erlec1 Endoplasmic reticulum lectin, Danio rerio

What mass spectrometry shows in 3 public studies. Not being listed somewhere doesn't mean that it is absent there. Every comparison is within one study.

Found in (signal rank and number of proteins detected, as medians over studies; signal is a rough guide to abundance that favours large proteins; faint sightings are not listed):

• liver	rank 2400 of 5200 (1 study)
• larval trunk	rank 3800 of 6800 (1 study)
• PAC2 cells	rank 4400 of 6400 (1 study)

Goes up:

• zebrafish PAC2 embryonic cell line cultured cells; day 18 (early stationary phase) vs day 7 (mid-exponential phase): 1.8× (n=3)